Homo sapiens ZNF600, Zinc finger protein 600

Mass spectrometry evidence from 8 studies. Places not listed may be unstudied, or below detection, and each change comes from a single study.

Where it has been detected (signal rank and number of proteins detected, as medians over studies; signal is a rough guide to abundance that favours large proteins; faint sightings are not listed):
- embryonic stem cells: no. 5200 of 8900 (1 study)
- HMy2.C1R cells: no. 5100 of 7700 (1 study)
- embryoid bodies: no. 6000 of 9500 (1 study)
- K562 cells: no. 5400 of 7700 (1 study)
- Huh7 cells: no. 7400 of 11000 (1 study)

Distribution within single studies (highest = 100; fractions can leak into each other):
- SK-BR-3 cells 100, HCC1937 cells 83, HCC70 cells 72, HCC1569 cells 66, down to BT-549 cells 55
- Kasumi-10 cells 100, RCH-ACV cells 79, COG-LL-394h cells 76, BE-13 cells 72, down to PF-382 cells 24

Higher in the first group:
- covalent PIN1 inhibitor CL41 vs DMSO — cultured human cells — 1.6-fold (n=2)
- covalent PIN1 inhibitor CL71 vs DMSO — cultured human cells — 1.7-fold (n=2)
- covalent PIN1 inhibitor CL74 vs DMSO — cultured human cells — 1.3-fold (n=2)

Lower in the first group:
- compound T (48 h) vs DMSO — human NCI-H660 cells — quantified only in H660 DMSO (n=3)
- 2% DMSO vs N2B27 medium without DMSO — human naive pluripotent stem cells differentiated in 2D culture toward trophectoderm — 2.5-fold